Serum metabolites of temperamental Brahman (Bos indicus) heifers four days after weaning versus at weaning

Female Brahman calves classed as temperamental, meaning more excitable when handled, were bled at weaning and four days later. Weaning removes milk and maternal contact and is a recognised stressor in beef calves. Serum was analysed by gas chromatography–time-of-flight mass spectrometry.

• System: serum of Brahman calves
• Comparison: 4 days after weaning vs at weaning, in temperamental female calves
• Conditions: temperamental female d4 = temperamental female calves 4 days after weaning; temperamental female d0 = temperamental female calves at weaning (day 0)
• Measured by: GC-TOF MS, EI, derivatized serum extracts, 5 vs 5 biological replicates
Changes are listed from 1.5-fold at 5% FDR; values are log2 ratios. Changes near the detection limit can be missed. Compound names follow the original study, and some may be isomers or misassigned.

Of 119 compounds tested, 5 were higher and 3 lower in “temperamental female d4” than in “temperamental female d0”.

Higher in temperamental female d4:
Name	Log2 fold change	Consistent replicates
Palmitoleic acid	+1.7	5/5
Oleic acid	+1.2	5/5
Myristic acid	+1.2	5/5
3-Hydroxybutyric acid	+0.9	5/5
N-Methylalanine	+0.8	5/5

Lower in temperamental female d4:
Compound	Log2 fold change	Consistent replicates
Lactulose	-2.4	5/5
Phenaceturic acid	-1.8	5/5
Tyrosine	-0.8	5/5

Free fatty acids (palmitoleic, oleic and myristic) rise together with the ketone body 3-hydroxybutyric acid. This pattern fits body fat being mobilized while feed intake is low after separation from the dam. Lactulose and phenaceturic acid fall, as they do after weaning in the other groups.